## Canis lupus SNTB1 Syntrophin beta 1

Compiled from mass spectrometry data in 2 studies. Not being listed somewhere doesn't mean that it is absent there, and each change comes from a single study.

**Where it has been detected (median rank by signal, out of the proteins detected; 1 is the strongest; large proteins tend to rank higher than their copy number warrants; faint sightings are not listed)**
  mammary tumor  #990 of 2000 (1 study)

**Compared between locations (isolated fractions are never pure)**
  SEC fraction 3 vs SEC fraction 4, in pooled cerebrospinal fluid from dogs: 22-fold higher (n=3)
  SEC fraction 3 vs SEC fraction 5, in pooled cerebrospinal fluid from dogs: 44-fold higher (n=3)